== ckb-2 Casein kinase II subunit beta-2, Neurospora crassa ==

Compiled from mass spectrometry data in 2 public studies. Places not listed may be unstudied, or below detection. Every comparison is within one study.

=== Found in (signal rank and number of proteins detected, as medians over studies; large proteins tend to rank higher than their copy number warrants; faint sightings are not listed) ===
cultured cells; rank 1400 of 2800 (1 study)
conidia; rank 2000 of 3600 (1 study)
mycelium; rank 2300 of 3600 (1 study)